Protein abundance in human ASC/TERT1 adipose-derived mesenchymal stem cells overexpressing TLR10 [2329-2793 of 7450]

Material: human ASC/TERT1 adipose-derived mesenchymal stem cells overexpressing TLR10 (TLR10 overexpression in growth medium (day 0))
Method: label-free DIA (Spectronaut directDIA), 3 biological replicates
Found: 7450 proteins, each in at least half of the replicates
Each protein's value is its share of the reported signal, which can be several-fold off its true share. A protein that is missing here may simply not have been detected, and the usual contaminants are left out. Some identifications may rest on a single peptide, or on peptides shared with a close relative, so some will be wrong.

2329. PIGT | 41 ppm
2330. APPL1 | 41 ppm
2331. SEMA4C | 41 ppm
2332. TIMP2 | 41 ppm
2333. PTGR2 | 41 ppm
2334. NUP153 | 41 ppm
2335. CORO7 | 41 ppm
2336. MRPL41 | 41 ppm
2337. QNG1 | 41 ppm
2338. GAR1 | 40 ppm
2339. ASCC2 | 40 ppm
2340. GIT2 | 40 ppm
2341. SLC17A5 | 40 ppm
2342. CCDC188 | 40 ppm
2343. RABGGTB | 40 ppm
2344. NAA10 | 40 ppm
2345. ACTR1B | 40 ppm
2346. CHMP2B | 40 ppm
2347. SP7 | 40 ppm, detected in 2 of 3
2348. ZDHHC20 | 40 ppm
2349. SGTB | 40 ppm
2350. MRI1 | 40 ppm
2351. DOCK1 | 40 ppm
2352. DARS2 | 40 ppm
2353. NUP37 | 40 ppm
2354. DCTPP1 | 40 ppm
2355. TOR1A | 40 ppm
2356. SYPL1 | 40 ppm
2357. HAUS6 | 40 ppm
2358. TNFRSF10B | 40 ppm
2359. TBC1D2B | 40 ppm
2360. DNAJB11 | 40 ppm
2361. PSMF1 | 40 ppm
2362. GLRX5 | 40 ppm
2363. CRELD1 | 40 ppm
2364. PHYKPL | 40 ppm
2365. FDFT1 | 39 ppm
2366. TRAPPC4 | 39 ppm
2367. SEC23B | 39 ppm
2368. ROCK1 | 39 ppm
2369. MRPS6 | 39 ppm
2370. CBFB | 39 ppm
2371. VPS16 | 39 ppm
2372. ARL6IP4 | 39 ppm
2373. PUDP | 39 ppm
2374. EIF2B4 | 39 ppm
2375. GRB2 | 39 ppm
2376. NIPSNAP3A | 39 ppm
2377. TBL3 | 39 ppm
2378. TGFB1I1 | 39 ppm
2379. AAK1 | 39 ppm
2380. ACYP1 | 39 ppm
2381. ALDH3B1 | 39 ppm
2382. GRSF1 | 39 ppm
2383. CSTF3 | 39 ppm
2384. TXNDC9 | 39 ppm
2385. MRPL53 | 39 ppm
2386. THTPA | 39 ppm
2387. UBL4A | 39 ppm
2388. FMNL3 | 39 ppm
2389. MPDU1 | 39 ppm
2390. NUP107 | 39 ppm
2391. FNDC3B | 39 ppm
2392. SUN1 | 39 ppm
2393. YLPM1 | 39 ppm
2394. PIP4P2 | 39 ppm
2395. TOMM22 | 39 ppm
2396. TBC1D15 | 39 ppm
2397. RP2 | 38 ppm
2398. RFT1 | 38 ppm
2399. SNW1 | 38 ppm
2400. SMC3 | 38 ppm
2401. GALE | 38 ppm
2402. DNAJC7 | 38 ppm
2403. NIPSNAP2 | 38 ppm
2404. RFC4 | 38 ppm
2405. NDUFB7 | 38 ppm
2406. PDXDC1 | 38 ppm
2407. PPAT | 38 ppm
2408. EXOSC2 | 38 ppm
2409. ASCC3 | 38 ppm
2410. CRYBG1 | 38 ppm
2411. FAM50A | 38 ppm
2412. AP2S1 | 38 ppm
2413. MED19 | 38 ppm
2414. NOL3 | 38 ppm
2415. AARS2 | 38 ppm
2416. OSBPL1A | 38 ppm
2417. MVK | 38 ppm
2418. NRBP1 | 38 ppm
2419. NEDD4 | 38 ppm
2420. UBA3 | 38 ppm
2421. CC2D2B | 38 ppm
2422. EMC4 | 38 ppm
2423. USP24 | 38 ppm
2424. TRMT10C | 38 ppm
2425. FADS2 | 38 ppm
2426. TP53I3 | 38 ppm
2427. PPP1R9B | 38 ppm
2428. MYO5A | 38 ppm
2429. ITPA | 38 ppm
2430. PITPNA | 38 ppm
2431. RBM10 | 38 ppm
2432. NUDCD3 | 38 ppm
2433. CDK11A | 38 ppm
2434. PDCD11 | 38 ppm
2435. HBS1L | 38 ppm
2436. DHRS1 | 38 ppm
2437. DCPS | 38 ppm
2438. MIA3 | 38 ppm
2439. MRPL44 | 38 ppm
2440. WDFY1 | 38 ppm
2441. CCDC6 | 38 ppm
2442. RTCA | 38 ppm
2443. INPPL1 | 38 ppm
2444. EIF1 | 38 ppm
2445. MYOM1 | 38 ppm
2446. CASP8AP2 | 38 ppm
2447. MEMO1 | 37 ppm
2448. MRPL47 | 37 ppm
2449. PDXP | 37 ppm
2450. TBCC | 37 ppm
2451. BUB1 | 37 ppm
2452. UBA5 | 37 ppm
2453. IWS1 | 37 ppm
2454. ECE1 | 37 ppm
2455. CNIH4 | 37 ppm
2456. SNRPD1 | 37 ppm
2457. DPP9 | 37 ppm
2458. MRPL38 | 37 ppm
2459. GLUL | 37 ppm
2460. ANP32E | 37 ppm
2461. CCDC22 | 37 ppm
2462. TWIST1/TWIST2 | 37 ppm
2463. MTX1 | 37 ppm
2464. HOOK3 | 37 ppm
2465. TRNT1 | 37 ppm
2466. IRS2 | 37 ppm
2467. CRYZL1 | 37 ppm
2468. ZC3H15 | 37 ppm
2469. UCHL1 | 37 ppm
2470. FKBP11 | 37 ppm
2471. RIMOC1 | 37 ppm
2472. ZNRD2 | 37 ppm
2473. ALPL | 37 ppm
2474. EXOC8 | 37 ppm
2475. SH3GLB2 | 37 ppm
2476. TNFAIP2 | 37 ppm
2477. PDE4DIP | 37 ppm
2478. TMEM126A | 37 ppm
2479. WTAP | 37 ppm
2480. MAGOH | 37 ppm
2481. MMAB | 37 ppm
2482. UBL5 | 37 ppm
2483. EXOSC8 | 37 ppm
2484. SMPD1 | 37 ppm
2485. PPM1A | 37 ppm
2486. ZPR1 | 37 ppm
2487. NDUFA12 | 37 ppm
2488. MMS19 | 37 ppm
2489. LRRN4CL | 37 ppm
2490. GOLGA4 | 36 ppm
2491. CASR | 36 ppm
2492. ERBIN | 36 ppm
2493. CHMP4A | 36 ppm
2494. LACTB2 | 36 ppm
2495. EBNA1BP2 | 36 ppm
2496. NDUFB3 | 36 ppm
2497. CLPX | 36 ppm
2498. MFGE8 | 36 ppm
2499. TRIM22 | 36 ppm
2500. CD63 | 36 ppm
2501. LXN | 36 ppm
2502. EVA1A | 36 ppm
2503. BPNT1 | 36 ppm
2504. H1-1 | 36 ppm
2505. KPNA4 | 36 ppm
2506. BROX | 36 ppm
2507. BAD | 36 ppm
2508. DIAPH2 | 36 ppm
2509. STAT5A | 36 ppm
2510. CHID1 | 36 ppm
2511. WNK1 | 36 ppm
2512. RPS23 | 36 ppm
2513. STXBP1 | 36 ppm
2514. RFC2 | 36 ppm
2515. COG7 | 36 ppm
2516. PRKCD | 36 ppm
2517. WDR44 | 36 ppm
2518. NHSL1 | 36 ppm
2519. CNOT2 | 36 ppm
2520. MIEN1 | 36 ppm
2521. SPCS1 | 36 ppm
2522. FTL | 36 ppm
2523. NUP35 | 36 ppm
2524. DAB2 | 36 ppm
2525. POGLUT1 | 36 ppm
2526. TBL1XR1 | 36 ppm
2527. LUC7L | 36 ppm
2528. PGAM5 | 36 ppm
2529. ACAP2 | 36 ppm
2530. Q6ZUT4 (Putative uncharacterized protein FLJ43343) | 35 ppm
2531. TTL | 35 ppm
2532. MRE11 | 35 ppm
2533. VPS13C | 35 ppm
2534. HMGB3 | 35 ppm
2535. EXOC4 | 35 ppm
2536. SLC7A1 | 35 ppm
2537. MAP3K20 | 35 ppm
2538. CLCN7 | 35 ppm
2539. NUP160 | 35 ppm
2540. PDLIM2 | 35 ppm
2541. EIF4G3 | 35 ppm
2542. XRCC1 | 35 ppm
2543. ATP5MK | 35 ppm
2544. CSTF2T | 35 ppm
2545. PRRX1 | 35 ppm
2546. PRKAG1 | 35 ppm
2547. CLIP1 | 35 ppm
2548. BMS1 | 35 ppm
2549. HS2ST1 | 35 ppm
2550. PLEKHO2 | 35 ppm
2551. HSPA1L | 35 ppm
2552. PPP4R1 | 35 ppm
2553. PXDN | 35 ppm
2554. EMILIN1 | 35 ppm
2555. HAT1 | 35 ppm
2556. JAM3 | 35 ppm
2557. ARHGAP35 | 35 ppm
2558. TOMM5 | 35 ppm
2559. DHPS | 35 ppm
2560. STAM2 | 35 ppm
2561. EIF2B1 | 35 ppm
2562. CDC34 | 35 ppm
2563. ARHGEF7 | 35 ppm
2564. TRA2B | 35 ppm
2565. GK | 35 ppm
2566. PPIP5K2 | 35 ppm
2567. MRPL55 | 35 ppm
2568. IQCG | 34 ppm
2569. CLMP | 34 ppm
2570. MTX2 | 34 ppm
2571. JCAD | 34 ppm
2572. CIAO1 | 34 ppm
2573. MAB21L2 | 34 ppm, detected in 2 of 3
2574. DOCK5 | 34 ppm
2575. LSM4 | 34 ppm
2576. CTPS2 | 34 ppm
2577. RBM12B | 34 ppm
2578. NEMF | 34 ppm
2579. UBXN7 | 34 ppm
2580. ARMC1 | 34 ppm
2581. TOM1 | 34 ppm
2582. GNA13 | 34 ppm
2583. CBLL1 | 34 ppm
2584. CDC42EP5 | 34 ppm
2585. RAB27A | 34 ppm
2586. AGPAT1 | 34 ppm
2587. C17orf75 | 34 ppm
2588. TARS2 | 34 ppm
2589. ZFPL1 | 34 ppm
2590. VPS18 | 34 ppm
2591. HS1BP3 | 34 ppm
2592. TRIM11 | 34 ppm
2593. TIMM21 | 34 ppm
2594. MRPL11 | 34 ppm
2595. ADGRG6 | 34 ppm
2596. WDR75 | 34 ppm
2597. MGST3 | 34 ppm
2598. DVL2 | 34 ppm
2599. STK10 | 34 ppm
2600. SMC6 | 34 ppm
2601. RAB4A | 34 ppm
2602. FIS1 | 34 ppm
2603. PAK1 | 34 ppm
2604. TAP2 | 33 ppm
2605. ERLEC1 | 33 ppm
2606. UBA7 | 33 ppm
2607. TNFAIP8L3 | 33 ppm
2608. ARHGAP29 | 33 ppm
2609. NEK7 | 33 ppm
2610. TBC1D9B | 33 ppm
2611. RRS1 | 33 ppm
2612. RRP9 | 33 ppm
2613. MTA2 | 33 ppm
2614. SUMF1 | 33 ppm
2615. ANKRD17 | 33 ppm
2616. CPSF1 | 33 ppm
2617. COQ6 | 33 ppm
2618. EVL | 33 ppm
2619. EXOSC9 | 33 ppm
2620. HABP2 | 33 ppm
2621. TUBGCP2 | 33 ppm
2622. SDCBP2 | 33 ppm
2623. MAP2K2 | 33 ppm
2624. PKN2 | 33 ppm
2625. PRTFDC1 | 33 ppm
2626. MCM3AP | 33 ppm
2627. GNE | 33 ppm
2628. INF2 | 33 ppm
2629. CUL4A | 33 ppm
2630. WDR13 | 33 ppm
2631. MTMR6 | 33 ppm
2632. SELENBP1 | 33 ppm
2633. ACADM | 33 ppm
2634. HNRNPH2 | 33 ppm
2635. FTO | 33 ppm
2636. STRN3 | 33 ppm
2637. ATP6V1B1 | 33 ppm
2638. ODF2 | 33 ppm
2639. KLC2 | 33 ppm
2640. EHBP1 | 33 ppm
2641. MRPS34 | 33 ppm
2642. LMF2 | 33 ppm
2643. FLYWCH2 | 33 ppm
2644. C1orf198 | 33 ppm
2645. STX4 | 33 ppm
2646. LRP10 | 33 ppm
2647. ACSF2 | 33 ppm
2648. ZNF622 | 33 ppm
2649. PPP2R5E | 32 ppm
2650. SELENOH | 32 ppm
2651. MECP2 | 32 ppm
2652. CAPS2 | 32 ppm, detected in 2 of 3
2653. COMMD7 | 32 ppm
2654. TATDN1 | 32 ppm
2655. DDX47 | 32 ppm
2656. LSM14B | 32 ppm
2657. ABCF2 | 32 ppm
2658. DNAJC3 | 32 ppm
2659. MOB4 | 32 ppm
2660. SREK1 | 32 ppm
2661. ISOC1 | 32 ppm
2662. HGH1 | 32 ppm
2663. UBR1 | 32 ppm
2664. H3C1 | 32 ppm
2665. PNPLA6 | 32 ppm
2666. GTF2F1 | 32 ppm
2667. SCFD2 | 32 ppm
2668. TBC1D13 | 32 ppm
2669. DNAJB12 | 32 ppm
2670. TLN2 | 32 ppm
2671. COMMD1 | 32 ppm
2672. IPO8 | 32 ppm
2673. NUFIP2 | 32 ppm
2674. TXNRD2 | 32 ppm
2675. ABHD16A | 32 ppm
2676. VPS52 | 32 ppm
2677. CSNK2A1 | 32 ppm
2678. TEX264 | 32 ppm
2679. RHOT2 | 32 ppm
2680. KIFBP | 32 ppm
2681. RRM1 | 32 ppm
2682. ERGIC3 | 32 ppm
2683. PLCD1 | 32 ppm
2684. GTPBP4 | 32 ppm
2685. RWDD2B | 32 ppm
2686. ME3 | 32 ppm
2687. PPP2R5C | 32 ppm
2688. C6orf118 | 32 ppm, detected in 2 of 3
2689. LSM12 | 32 ppm
2690. VTI1B | 32 ppm
2691. WDR36 | 32 ppm
2692. GLMP | 32 ppm
2693. ARHGAP22 | 32 ppm
2694. TJP1 | 32 ppm
2695. FUT8 | 32 ppm
2696. ANO6 | 32 ppm
2697. PRMT3 | 32 ppm
2698. GRIPAP1 | 32 ppm
2699. RPP25L | 32 ppm
2700. TRAPPC1 | 32 ppm
2701. HERC4 | 32 ppm
2702. RBM17 | 31 ppm
2703. VPS11 | 31 ppm
2704. BRD4 | 31 ppm
2705. UCHL3 | 31 ppm
2706. SMARCB1 | 31 ppm
2707. SLC30A1 | 31 ppm
2708. TAX1BP3 | 31 ppm
2709. MRPL1 | 31 ppm
2710. SLC27A1 | 31 ppm
2711. ARL2BP | 31 ppm
2712. STK3 | 31 ppm
2713. DPY30 | 31 ppm
2714. ERGIC2 | 31 ppm
2715. PEAK1 | 31 ppm
2716. MOCS2 | 31 ppm
2717. H3-3A | 31 ppm
2718. WDR3 | 31 ppm
2719. NDUFC2 | 31 ppm
2720. SMG6 | 31 ppm
2721. RAB8B | 31 ppm
2722. ELOB | 31 ppm
2723. MINPP1 | 31 ppm
2724. LSG1 | 31 ppm
2725. NEXN | 31 ppm
2726. GSTT1 | 31 ppm
2727. GLTP | 31 ppm
2728. COX20 | 31 ppm
2729. EXOC2 | 31 ppm
2730. SLC39A7 | 31 ppm
2731. PDE6D | 31 ppm
2732. KIRREL1 | 31 ppm
2733. EIF1B | 31 ppm
2734. EMC8 | 31 ppm
2735. FAM20B | 31 ppm
2736. HIF1AN | 31 ppm
2737. CPSF4 | 31 ppm
2738. CNOT9 | 31 ppm
2739. DHX38 | 31 ppm
2740. EXOSC6 | 31 ppm
2741. FUCA2 | 31 ppm
2742. MCCC1 | 31 ppm
2743. FAHD1 | 31 ppm
2744. TMEM232 | 31 ppm
2745. HSPG2 | 31 ppm
2746. LAS1L | 31 ppm
2747. CLASP1 | 31 ppm
2748. MRPS9 | 31 ppm
2749. MNDA | 30 ppm
2750. NT5C2 | 30 ppm
2751. PPP1CB | 30 ppm
2752. POLR1D | 30 ppm
2753. WDR11 | 30 ppm
2754. ZMAT2 | 30 ppm
2755. REEP3 | 30 ppm
2756. DCAF5 | 30 ppm
2757. PPP1R21 | 30 ppm
2758. LIMD1 | 30 ppm
2759. CLPTM1L | 30 ppm
2760. EMC2 | 30 ppm
2761. CHERP | 30 ppm
2762. CNOT7 | 30 ppm
2763. LIMK1 | 30 ppm
2764. UBE2H | 30 ppm
2765. CIAO2A | 30 ppm
2766. PNPO | 30 ppm
2767. MRPL23 | 30 ppm
2768. ZMPSTE24 | 30 ppm
2769. GSTT2/GSTT2B | 30 ppm
2770. CCPG1 | 30 ppm
2771. DPM3 | 30 ppm
2772. SPR | 30 ppm
2773. PRPS2 | 30 ppm
2774. STX18 | 30 ppm
2775. SNX18 | 30 ppm
2776. FHOD1 | 30 ppm
2777. MSI2 | 30 ppm
2778. ERMP1 | 30 ppm
2779. SYNPO | 30 ppm
2780. GNG5 | 30 ppm
2781. SMPD4 | 30 ppm
2782. CKB | 30 ppm
2783. MYO9B | 30 ppm
2784. TRIO | 30 ppm
2785. IRAK4 | 30 ppm
2786. CD47 | 30 ppm
2787. UBFD1 | 30 ppm
2788. ECM1 | 30 ppm
2789. SCAI | 30 ppm
2790. SEC24B | 30 ppm
2791. TM9SF1 | 30 ppm
2792. SPRYD4 | 30 ppm
2793. POLR1C | 30 ppm